Title: Surface glycoproteins of bortezomib-resistant versus parental human L363 myeloma cells

L363 myeloma cells were made resistant to bortezomib by long-term culture in 90 nM drug and compared with the parental line. Bortezomib inhibits the proteasome and is a standard myeloma therapy. Surface glycoproteins were enriched by periodate oxidation, biotin hydrazide labelling and neutravidin capture.

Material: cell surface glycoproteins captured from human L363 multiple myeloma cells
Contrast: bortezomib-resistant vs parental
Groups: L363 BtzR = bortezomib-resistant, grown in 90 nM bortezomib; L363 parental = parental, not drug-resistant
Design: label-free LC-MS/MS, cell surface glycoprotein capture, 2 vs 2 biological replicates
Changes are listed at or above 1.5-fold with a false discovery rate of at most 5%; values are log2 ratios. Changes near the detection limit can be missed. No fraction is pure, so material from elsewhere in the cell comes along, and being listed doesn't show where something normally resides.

Of 2162 proteins compared, none was higher and 2 lower in “L363 BtzR” than in “L363 parental”.

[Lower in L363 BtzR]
Symbol	Name	Log2 ratio
CNTN1	Contactin-1	-3.1
SULF2	Extracellular sulfatase Sulf-2	-2.1

The neural adhesion protein contactin-1 (CNTN1) and the heparan sulfate-editing enzyme SULF2 are lower in the resistant cells. Both are also reduced in carfilzomib-resistant L363 cells, which points to a shared feature of proteasome inhibitor resistance in this line.